Arabidopsis thaliana ROS1 DNA glycosylase/AP lyase ROS1

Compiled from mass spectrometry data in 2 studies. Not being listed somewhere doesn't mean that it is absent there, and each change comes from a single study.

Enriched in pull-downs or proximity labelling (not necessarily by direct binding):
- histone H2B-TurboID pull-down vs nuclear TurboID-YFP control, in biotin-labelled streptavidin pull-downs from transgenic Arabidopsis thaliana seedlings expressing nuclear TurboID-YFP: 3x (n=3)
- AP1 pull-down vs YFP alone, in GFP-trap pull-downs from nuclei of Arabidopsis thaliana shoot tissue: 11x (n=3)
- CHR4 pull-down vs YFP alone, in GFP-trap pull-downs from nuclei of Arabidopsis thaliana shoot tissue: 33x (n=3)